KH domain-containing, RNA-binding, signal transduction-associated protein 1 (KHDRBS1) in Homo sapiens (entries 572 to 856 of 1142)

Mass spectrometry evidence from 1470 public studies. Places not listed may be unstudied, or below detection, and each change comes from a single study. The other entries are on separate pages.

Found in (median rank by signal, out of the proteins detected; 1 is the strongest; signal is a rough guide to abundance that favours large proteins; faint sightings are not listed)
  OE19 cells — no. 700 of 3200 (1 study)
  Flp-In T-REx 293 cells — no. 1100 of 8300 (1 study)
  jejunal enterocytes — no. 970 of 6200 (1 study)
  RCC4 cells — no. 980 of 6300 (1 study)
  myoblasts (Homo sapiens with Zika virus) — no. 710 of 3300 (1 study)
  CD4+ CAR-T cells — no. 890 of 5100 (1 study)
  nasal epithelium ALI culture (Homo sapiens with Severe acute respiratory syndrome coronavirus 2) — no. 820 of 4300 (1 study)
  WM-266-4 cells — no. 620 of 2500 (1 study)
  JSQ-3 cells — no. 710 of 3300 (1 study)
  ascending colon — no. 590 of 2300 (1 study)
  gingival epithelial cells — no. 420 of 1100 (1 study)
  U251 cells — no. 930 of 5400 (3 studies, 660 to 1100)
  A549 cells (Homo sapiens with Simian adenovirus Y25 with Severe acute respiratory syndrome coronavirus 2) — no. 1000 of 6400 (1 study)
  NCM460 cells — no. 460 of 1300 (1 study)
  endometrium — no. 800 of 4000 (1 study)
  colon — no. 830 of 4300 (9 studies, middle half 790 to 950)
  glioblastoma tumor — no. 710 of 3100 (1 study)
  Caki-2 cells — no. 380 of 910 (1 study)
  HLE-B3 cells — no. 860 of 4600 (1 study)
  HK-2 cells (Homo sapiens with Severe acute respiratory syndrome coronavirus 2) — no. 840 of 4300 (1 study)
  bone marrow mesenchymal stem cells — no. 810 of 4000 (3 studies, 640 to 2300)
  MRC-5 cells — no. 760 of 3500 (3 studies, 600 to 920)
  alveolar type 2 epithelial cells — no. 660 of 2600 (1 study)
  MSTO-211H spheroids — no. 250 of 360 (1 study)
  MO3.13 cells — no. 580 of 2000 (3 studies, 340 to 780)
  SQ20B cells — no. 730 of 3200 (1 study)
  HMC3 cells — no. 1200 of 8100 (2 studies, 350 to 2000)
  circulating osteoprogenitor cells — no. 690 of 2900 (1 study)
  H4 neuroglioma cells — no. 760 of 3500 (1 study)
  tumor interstitial fluid — no. 620 of 2200 (1 study)
  mature monocyte-derived dendritic cells (Homo sapiens with human herpesvirus 2) — no. 810 of 3800 (1 study)
  teratoma — no. 770 of 3400 (1 study)
  WI-38 cells — no. 660 of 2500 (1 study)
  olfactory neuroepithelial cells — no. 720 of 2900 (1 study)
  paraganglioma — no. 780 of 3500 (1 study)
  aortic valve — no. 830 of 3800 (1 study)
  HFFF-TERT fibroblasts (Homo sapiens with Human betaherpesvirus 5) — no. 1100 of 7000 (2 studies, 640 to 1600)
  Hs 766T cells — no. 700 of 2700 (1 study)
  NCI-H929 cells — no. 1200 of 8500 (1 study)
  coronary artery smooth muscle cells — no. 830 of 3700 (2 studies, 760 to 890)
  Panc 10.05 cells — no. 1000 of 5500 (1 study)
  SW1990 cells — no. 1100 of 7000 (1 study)
  skin organoid epidermis — no. 1100 of 7100 (1 study)
  A549-hACE2 cells — no. 1100 of 6700 (1 study)
  lung — no. 760 of 3100 (11 studies, middle half 440 to 1000)
  SNU-423 cells — no. 1100 of 6600 (1 study)
  A549-hACE2 cells (Homo sapiens with Severe acute respiratory syndrome coronavirus 2) — no. 1100 of 6700 (1 study)
  pancreatic islets — no. 890 of 4100 (4 studies, 36 to 970)
  exocrine pancreas parenchyma — no. 690 of 2500 (1 study)
  cortical neurons — no. 650 of 2200 (1 study)
  RERF-LC-KJ cells — no. 820 of 3300 (1 study)
  aortic smooth muscle cells — no. 1000 of 5300 (1 study)
  proximal tubular epithelial cells — no. 1100 of 6400 (1 study)
  colon mucosa — no. 880 of 3700 (4 studies, 680 to 1300)
  cerebellum — no. 880 of 3700 (5 studies, 750 to 1500)
  synovial membrane — no. 1200 of 7000 (1 study)
  monocyte-derived mature dendritic cells (Homo sapiens with Human alphaherpesvirus 2) — no. 920 of 3900 (1 study)
  adrenal medulla — no. 730 of 2400 (1 study)
  SiHa cells (Homo sapiens with Human papillomavirus type 16) — no. 930 of 3900 (1 study)
  exocrine pancreas — no. 1100 of 5800 (2 studies, 1000 to 1200)
  epithelial cells — no. 800 of 2900 (1 study)
  KBM-7 cells — no. 1300 of 7500 (1 study)
  Burkitt lymphoma tumor — no. 1000 of 4900 (1 study)
  right atrium — no. 1100 of 5200 (2 studies, 880 to 1300)
  bone marrow stromal cells — no. 800 of 2800 (2 studies, 600 to 990)
  pancreas — no. 900 of 3600 (6 studies, 290 to 2600)
  myotubes — no. 760 of 2500 (3 studies, 410 to 1100)
  dental pulp stem cells — no. 1000 of 4400 (1 study)
  choroid plexus organoids — no. 1200 of 6300 (1 study)
  AML blasts — no. 1200 of 5800 (2 studies, 390 to 1900)
  fibroblastic foci — no. 680 of 2000 (2 studies, 610 to 750)
  intestinal organoid monolayers (Homo sapiens with microbial community) — no. 1200 of 6300 (1 study)
  SNU-C5 cells (Homo sapiens with Escherichia coli) — no. 1500 of 9100 (1 study)
  subcutaneous adipose tissue — no. 1100 of 4800 (2 studies, 650 to 1500)
  RT-112 cells — no. 780 of 2600 (2 studies, 80 to 1500)
  HEK293A cells — no. 1000 of 4400 (1 study)
  skin — no. 910 of 3400 (9 studies, middle half 690 to 1200)
  PC-3 and PC-3M cells — no. 800 of 2600 (1 study)
  lymph node — no. 700 of 2000 (1 study)
  OCI-Ly1 cells — no. 1400 of 7900 (1 study)
  patient-derived tumoroids — no. 1300 of 6600 (1 study)
  blood neutrophils — no. 980 of 3900 (8 studies, middle half 760 to 1300)
  foreskin fibroblasts — no. 860 of 3000 (3 studies, 630 to 2100)
  lymphoblastoid cells — no. 950 of 3600 (2 studies, 790 to 1100)
  SNU-C5 cells — no. 1400 of 8000 (1 study)
  upper respiratory tract swabs (Homo sapiens with Severe acute respiratory syndrome coronavirus 2) — no. 560 of 1200 (1 study)
  monocytes (Homo sapiens with Zika virus) — no. 860 of 2800 (1 study)
  ileum — no. 970 of 3500 (1 study)
  neutrophils — no. 880 of 2900 (5 studies, 430 to 1200)
  esophageal epithelium — no. 820 of 2500 (1 study)
  endothelial cells — no. 840 of 2700 (2 studies, 640 to 1100)
  skin-derived mast cells — no. 1000 of 4100 (1 study)
  HFFF2 cells (Homo sapiens with Human betaherpesvirus 5) — no. 1400 of 6800 (1 study)
  high-grade glioma — no. 970 of 3500 (2 studies, 950 to 990)
  NB1 cells — no. 1500 of 8300 (2 studies, 430 to 2600)
  retinal pigment epithelium — no. 1400 of 7100 (1 study)
  prostate — no. 840 of 2500 (3 studies, 370 to 1100)
  brain — no. 1200 of 4700 (5 studies, 700 to 1900)
  PL45 cells — no. 850 of 2500 (1 study)
  dorsolateral prefrontal cortex — no. 910 of 2800 (1 study)
  pheochromocytoma cells — no. 1000 of 3600 (1 study)
  urothelial tumoroids — no. 1100 of 3800 (1 study)
  urothelial tumor cells — no. 1000 of 3700 (1 study)
  interventricular septum — no. 1300 of 5400 (1 study)
  bile duct — no. 1200 of 4600 (1 study)
  distal colon — no. 680 of 1600 (1 study)
  Caki-1 cells — no. 720 of 1700 (2 studies, 360 to 1100)
  UPMM3 cells — no. 980 of 3200 (1 study)
  K029A cells — no. 1400 of 6600 (1 study)
  craniopharyngioma — no. 1000 of 3600 (1 study)
  UMRC-2 cells — no. 860 of 2400 (1 study)
  HFFF2 cells — no. 1400 of 6700 (1 study)
  duodenum — no. 680 of 1500 (1 study)
  HFFF-TERT fibroblasts (Homo sapiens with human cytomegalovirus) — no. 1300 of 5800 (1 study)
  HMEC-1 cells — no. 1000 of 3300 (1 study)
  UPMM2 cells — no. 960 of 3000 (1 study)
  chorionic villus — no. 460 of 680 (1 study)
  kidney tubulointerstitium — no. 1500 of 6800 (1 study)
  right atrial appendage — no. 1100 of 3900 (1 study)
  vertebra — no. 1300 of 5700 (1 study)
  proximal colon — no. 700 of 1600 (1 study)
  RD cells (Homo sapiens with Enterovirus A71) — no. 910 of 2600 (1 study)
  myoblasts — no. 930 of 2700 (2 studies, 760 to 1100)
  urinary bladder — no. 1000 of 3100 (2 studies, 950 to 1100)
  UM-UC-3 cells — no. 1200 of 4100 (2 studies, 990 to 1300)
  pelvis — no. 1300 of 5400 (1 study)
  OSU-CLL cells — no. 530 of 840 (1 study)
  naive pluripotent stem cells — no. 1200 of 4300 (1 study)
  Purkinje cells — no. 1100 of 3400 (1 study)
  ileal surface epithelium — no. 600 of 1100 (1 study)
  left atrium — no. 1300 of 5300 (1 study)
  femoral artery — no. 1100 of 3600 (1 study)
  kidney — no. 1000 of 3100 (8 studies, middle half 770 to 1300)
  cerebellar cortex — no. 710 of 1500 (1 study)
  hepatocytes — no. 1100 of 3500 (7 studies, 970 to 1300)
  3D intestinal model — no. 610 of 1100 (1 study)
  meningioma — no. 860 of 2100 (1 study)
  skeletal muscle myotubes — no. 1100 of 3400 (2 studies, 570 to 1600)
  temporal cortex — no. 1300 of 4800 (2 studies)
  anus — no. 950 of 2600 (1 study)
  amnion — no. 860 of 2100 (1 study)
  gastric tumor tissue immune cells — no. 760 of 1600 (1 study)
  prefrontal cortex — no. 1300 of 5100 (2 studies, 960 to 1700)
  colon submucosa/wall — no. 1000 of 3000 (1 study)
  heart — no. 1200 of 4200 (3 studies, 860 to 1400)
  hepatocyte spheroids — no. 1100 of 3200 (3 studies, 740 to 1200)
  myocardium — no. 1500 of 6000 (1 study)
  breast — no. 1200 of 4200 (4 studies, 810 to 1400)
  HBLAK cells — no. 940 of 2400 (1 study)
  iPSC-derived macrophages — no. 1300 of 4500 (4 studies, 610 to 1800)
  C-33 A cells — no. 710 of 1400 (1 study)
  placenta barrier model — no. 1600 of 7000 (1 study)
  left ventricle — no. 1400 of 5000 (5 studies, 820 to 1700)
  hippocampus — no. 1300 of 4100 (4 studies, 810 to 3100)
  lung alveoli — no. 820 of 1700 (1 study)
  terminal ileum — no. 780 of 1500 (1 study)
  middle temporal gyrus — no. 1100 of 3200 (1 study)
  3D intestinal model (Homo sapiens with Entamoeba histolytica) — no. 710 of 1200 (1 study)
  sensorimotor cortex — no. 1200 of 3200 (1 study)
  Tig120 fibroblasts — no. 1200 of 3500 (1 study)
  glomerulus — no. 890 of 1900 (3 studies, 720 to 2100)
  articular chondrocytes — no. 1800 of 7200 (1 study)
  giant cell tumor of bone cells — no. 1800 of 7000 (1 study)
  kidney cortex — no. 1200 of 3100 (3 studies, 190 to 1300)
  trophectoderm stem cells — no. 1100 of 3000 (1 study)
  cardiac fibroblasts — no. 1200 of 3200 (2 studies, 900 to 1500)
  osteosarcoma cells — no. 1800 of 7100 (1 study)
  liver — no. 1400 of 4700 (21 studies, middle half 1200 to 2000)
  thoracic aorta — no. 1700 of 6800 (1 study)
  gingiva — no. 800 of 1400 (1 study)
  H292 cells — no. 870 of 1700 (1 study)
  astrocytes — no. 1300 of 4000 (3 studies, 850 to 1600)
  medulla oblongata — no. 1100 of 2900 (1 study)
  heart left ventricle — no. 1800 of 6800 (2 studies, 1600 to 1900)
  cerebral cortex — no. 1400 of 4600 (6 studies, 640 to 2600)
  endometrial stromal cells — no. 760 of 1300 (1 study)
  cultured adipocytes — no. 1700 of 6000 (1 study)
  LM2 cells — no. 1900 of 7400 (1 study)
  MEL202 R625G-DEG cells — no. 1900 of 7900 (1 study)
  olfactory mucosa — no. 1300 of 3300 (1 study)
  mature scar — no. 820 of 1400 (1 study)
  UPMD2 cells — no. 1200 of 3200 (1 study)
  internal thoracic artery endothelial cells — no. 1200 of 3000 (1 study)
  muscle-tendon tissue — no. 1200 of 3000 (1 study)
  mitral valve — no. 1200 of 3000 (1 study)
  low-grade serous ovarian cancer cells — no. 1300 of 3400 (1 study)
  osteoblasts — no. 1900 of 7100 (1 study)
  frontal cortex — no. 1400 of 3700 (5 studies, 930 to 2800)
  HepaRG cells — no. 1100 of 2200 (3 studies, 810 to 1200)
  SiHa cells — no. 870 of 1400 (1 study)
  premotor cortex — no. 1400 of 3700 (1 study)
  BJ fibroblasts — no. 1200 of 2500 (1 study)
  skull — no. 1700 of 5100 (1 study)
  olfactory bulb — no. 1300 of 3000 (2 studies, 910 to 1700)
  placenta — no. 960 of 1600 (1 study)
  iPSC-derived cardioids — no. 1600 of 4600 (1 study)
  gastric tumor tissue — no. 930 of 1500 (1 study)
  primary hepatocytes — no. 1800 of 5400 (2 studies, 1600 to 2000)
  parietal cortex — no. 1500 of 3700 (1 study)
  skin mast cells — no. 1300 of 2900 (1 study)
  iris — no. 1300 of 2800 (1 study)
  type 2 skeletal muscle fibers — no. 1100 of 1900 (1 study)
  brown adipocytes — no. 1400 of 3100 (1 study)
  SCC61 cells — no. 1400 of 3300 (1 study)
  CHME3 cells — no. 1600 of 3800 (1 study)
  prostate tumor xenograft — no. 980 of 1500 (1 study)
  ReN-derived astrocytes — no. 1200 of 2300 (1 study)
  trigeminal ganglion — no. 1200 of 2300 (1 study)
  germinal vesicle oocytes — no. 2000 of 6000 (1 study)
  visceral adipose tissue — no. 1300 of 2500 (1 study)
  infrarenal aorta — no. 1300 of 2300 (1 study)
  carotid atherosclerotic plaque — no. 1400 of 3000 (2 studies, 1100 to 1800)
  seminal vesicle — no. 1100 of 1800 (1 study)
  alveoli — no. 980 of 1400 (1 study)
  adipose tissue mast cells — no. 1400 of 3000 (1 study)
  decidua — no. 1200 of 1900 (1 study)
  pancreatic stroma — no. 1200 of 2000 (1 study)
  2-cell embryo — no. 2100 of 6100 (1 study)
  macrophages — no. 1700 of 3600 (2 studies, 1500 to 1900)
  sputum — no. 1200 of 1800 (1 study)
  sonicate fluid — no. 1500 of 2700 (1 study)
  type 1 skeletal muscle fibers — no. 1300 of 1900 (1 study)
  pleura — no. 2200 of 5500 (1 study)
  HFE145 cells — no. 1400 of 2400 (1 study)
  thyroid — no. 1300 of 1900 (3 studies, 770 to 1500)
  carotid artery — no. 1400 of 2200 (1 study)
  occipital cortex — no. 1900 of 3800 (1 study)
  intestine — no. 1500 of 2400 (2 studies, 1400 to 1600)
  adipocytes — no. 1900 of 3700 (2 studies, 1700 to 2100)
  skeletal muscle fibers — no. 1400 of 2000 (1 study)
  soleus muscle — no. 1900 of 3600 (1 study)
  VM-Cub-1 cells — no. 1500 of 2400 (1 study)
  thrombus — no. 1500 of 2300 (1 study)
  substantia nigra — no. 2300 of 5000 (2 studies, 1900 to 2700)
  skull bone marrow — no. 2100 of 4300 (1 study)
  meninges — no. 1700 of 2800 (2 studies)
  bone marrow stromal stem cells — no. 2000 of 3700 (1 study)
  white matter — no. 2300 of 4700 (2 studies, 1200 to 3300)
  SCaBER cells — no. 2500 of 5400 (1 study)
  pelvis bone marrow — no. 2500 of 5500 (1 study)
  SGBS preadipocytes — no. 1700 of 2600 (1 study)
  MKN45 cells — no. 1700 of 2400 (1 study)
  motor cortex — no. 1900 of 3000 (1 study)
  HFF cells infected with parasites (Toxoplasma gondii with Homo sapiens) — no. 2200 of 4000 (1 study)
  temporal lobe — no. 2200 of 3800 (1 study)
  hepatic progenitor cells — no. 2100 of 3400 (1 study)
  hepatocyte-like cells — no. 2100 of 3300 (1 study)
  sperm — no. 2900 of 6300 (2 studies, 1700 to 4100)
  3D bone model — no. 2200 of 3300 (1 study)
  entorhinal cortex — no. 2700 of 4800 (1 study)
  skeletal muscle — no. 2400 of 3700 (6 studies, 1300 to 2900)
  MDA-MB-231-LM2 cells — no. 3000 of 5600 (1 study)
  brainstem — no. 2600 of 4000 (1 study)
  vertebra bone marrow — no. 3100 of 5400 (1 study)
  perirhinal cortex — no. 3200 of 4900 (1 study)
  CA1 region of hippocampus — no. 3500 of 5300 (1 study)

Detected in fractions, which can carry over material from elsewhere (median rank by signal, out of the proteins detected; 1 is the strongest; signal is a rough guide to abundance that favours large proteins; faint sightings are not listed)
  HEK293 cells, exported nanoparticle-condensate complexes — no. 16 of 2500 (1 study)
  HEK293 cells, nucleoplasm — no. 33 of 3700 (2 studies, 31 to 35)
  coronary artery endothelial cells, nucleus — no. 23 of 1200 (1 study)
  REH cells, nucleus — no. 27 of 1400 (1 study)
  BEAS-2B cells, nucleus — no. 51 of 3600 (1 study)
  naive pluripotent stem cells, chromatin — no. 67 of 5600 (1 study)
  HEK293F cells, nucleus — no. 68 of 5100 (1 study)
  Jurkat cells, nucleus — no. 50 of 1900 (1 study)
  engineered vascular tissue, ECM-enriched extract (guanidine) — no. 120 of 7800 (1 study)
  HAP1 cells, nucleus — no. 69 of 2400 (1 study)
  MDA-MB-231 cells, nucleus — no. 110 of 4600 (1 study)
  U2OS cells, nucleus — no. 89 of 3100 (1 study)
  SU-DHL-5 cells, chromatin — no. 94 of 3400 (1 study)
  U2OS cells, chromatin — no. 110 of 3600 (2 studies, 73 to 140)
  fetal cortex cerebroids, soluble ECM fraction — no. 93 of 2800 (1 study)
  L363 cells, cell surface — no. 110 of 3000 (1 study)
  ARH-77 cells, cell surface — no. 100 of 2500 (1 study)
  kidney organoids, cellular fraction — no. 150 of 4100 (1 study)
  HEK293T cells, gel filtration complex fractions — no. 97 of 1500 (1 study)
  HEK293T cells, FUS droplets — no. 120 of 2400 (1 study)
  foreskin fibroblasts, nucleus — no. 180 of 4500 (1 study)
  HD-MB03 cells, nucleus — no. 130 of 2200 (1 study)
  fibroblasts, nucleus — no. 230 of 6600 (1 study)
  HEK293T cells, polyG inclusions — no. 64 of 520 (1 study)
  RPE1 cells, DNA-protein cross-links — no. 130 of 2200 (1 study)
  KBM-7 cells, chromatin — no. 160 of 3200 (1 study)
  fibroblasts, nucleus (Homo sapiens with Murine respirovirus) — no. 240 of 6600 (1 study)
  virions (Zaire ebolavirus with Homo sapiens) — no. 170 of 3300 (1 study)
  rhabdomyosarcoma cells, membranes — no. 220 of 4500 (1 study)